Intracellular metabolites of Acinetobacter radioresistens 50v1 grown on ethanol in dilute minimal medium

Acinetobacter radioresistens 50v1 was isolated from the surface of the Mars Odyssey orbiter before launch. It was grown in diluted M9 minimal medium with added iron and ethanol as the sole carbon source, without detergent. Late-log-phase cells were extracted, and their small molecules were derivatized and measured by gas chromatography–time-of-flight mass spectrometry.

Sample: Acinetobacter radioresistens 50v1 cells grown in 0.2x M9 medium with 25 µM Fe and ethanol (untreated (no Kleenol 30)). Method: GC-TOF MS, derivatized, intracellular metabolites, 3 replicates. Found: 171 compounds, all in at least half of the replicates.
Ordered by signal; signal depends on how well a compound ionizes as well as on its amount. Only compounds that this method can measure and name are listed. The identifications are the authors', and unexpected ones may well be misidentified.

rank,compound
1,Trehalose
2,"1,3-Diaminopropane"
3,Ethanolamine
4,Phosphate
5,Sorbitol
6,Stearic acid
7,Pyroglutamic acid
8,Palmitic acid
9,Elaidic acid
10,Pyrophosphate
11,Lysine
12,Malic acid
13,Aspartic acid
14,Palmitoleic acid
15,Glycerol 3-phosphate
16,AMP
17,Oleic acid
18,Adenine
19,Citric acid
20,Serine
21,Valine
22,Fructose 6-phosphate
23,Fumaric acid
24,Ornithine
25,Glucose
26,3-Phosphoglyceric acid
27,Isoleucine
28,Leucine
29,N-Acetylhexosamine
30,Tyrosine
31,Alanine
32,Lauric acid
33,Bisphosphoglyceric acid
34,MG 18:1
35,Glycine
36,Nicotinamide
37,Fructose
38,Proline
39,N-Acetylgalactosamine
40,Pelargonic acid
41,Glyceric acid
42,Galactose
43,"2,5-Dihydroxypyrazine"
44,Uracil
45,Tagatose
46,Threonine
47,CMP
48,Ala-Ala
49,2-Oxoadipic acid
50,Ribose 5-phosphate
51,Phenylacetic acid
52,5'-Methylthioadenosine
53,Glucose 6-phosphate
54,Phenylalanine
55,Mannose
56,beta-Alanine
57,Citrulline
58,Phosphoethanolamine
59,Isopentadecanoic acid
60,Guanine
61,Arachidic acid
62,Succinic acid
63,Pentadecanoic acid
64,Adenosine
65,Myristic acid
66,Glycerol 2-phosphate
67,Mannitol
68,Uridine monophosphate
69,Hydrocinnamic acid
70,Homoserine
71,Arabinose
72,Lactic acid
73,Ribose
74,Methionine
75,Phosphoenolpyruvic acid
76,Thymine
77,3-Hydroxybutyric acid
78,Heptadecanoic acid
79,Cytosine
80,Behenic acid
81,Pinitol
82,Quinic acid
83,Tryptophan
84,2-Hydroxyglutaric acid
85,Adipic acid
86,Salicylaldehyde
87,Nicotinic acid
88,myo-Inositol
89,6-Deoxyglucose
90,Isoheptadecanoic acid
91,Thymidine
92,Sucrose
93,Glucose 1-phosphate
94,2-Hydroxyvaleric acid
95,Urea
96,Glutamine
97,Lignoceric acid
98,Phytosphingosine
99,Montanic acid
100,N-Acetylornithine
101,Xanthine
102,Trehalose 6-phosphate
103,4-Hydroxybenzoic acid
104,Ribulose 5-phosphate
105,Hexacosanoic acid
106,TMP
107,Capric acid
108,3-(4-Hydroxyphenyl)propionic acid
109,3-Hydroxybenzoic acid
110,2-Aminobutyric acid
111,N-Acetylmannosamine
112,Gentiobiose
113,Pseudouridine
114,2-Isopropylmalic acid
115,Glycolic acid
116,MG 18:0
117,Pimelic acid
118,3-Hydroxypropionic acid
119,3-Phenyllactic acid
120,Octadecanol
121,Aconitic acid
122,4-Hydroxyphenyllactic acid
123,2-Pyrrolidinone
124,2-Methylglutaric acid
125,2-Deoxytetronic acid
126,Phytol
127,Tyrosol
128,Xylulose
129,3-(3-Hydroxyphenyl)propionic acid
130,MG 16:0
131,Phosphoserine
132,1-Hexadecanol
133,"3,4-Dihydroxybenzoic acid"
134,3-Hydroxypalmitic acid
135,Fucose
136,5-Hydroxymethyl-2-furoic acid
137,2-Methylglyceric acid
138,"2,4-Diaminobutyric acid"
139,Pipecolic acid
140,5-Aminovaleric acid
141,Phenylethylamine
142,Threonic acid
143,Vanillic acid
144,"1,6-Anhydro-D-galactose"
145,6-Deoxyglucitol
146,Tartaric acid
147,Glutaric acid
148,4-Hydroxybutyric acid
149,Citramalic acid
150,2-Hydroxybutyric acid
151,2-Hydroxyhexanoic acid
152,Piperidone
153,Phytanic acid
154,3-Hydroxyphenylacetic acid
155,4-Hydroxyphenylacetic acid
156,Oxalic acid
157,4-Aminobutyric acid
158,Gamma-tocopherol
159,Succinic semialdehyde
160,Xylose
161,Erythronic acid
162,Pantothenic acid
163,Xylonolactone
164,Gluconic acid lactone
165,Galactonic acid
166,Gluconic acid
167,Ferulic acid
168,3-Hydroxymyristic acid
169,Chimyl alcohol
170,alpha-Tocopherol
171,Sphingosine

Trehalose, a compatible solute that protects bacteria against osmotic and drying stress, is the most abundant metabolite. 1,3-Diaminopropane, a polyamine typical of Acinetobacter, and ethanolamine come next.